# RAB1A, member RAS oncogene family (rab1a), Danio rerio

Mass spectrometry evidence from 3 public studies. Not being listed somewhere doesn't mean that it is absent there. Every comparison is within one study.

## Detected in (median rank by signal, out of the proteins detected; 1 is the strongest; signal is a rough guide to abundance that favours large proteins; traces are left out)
embryo  #1100 of 7700 (1 study)
larval trunk  #1100 of 5700 (1 study)
larva  #1800 of 6000 (1 study)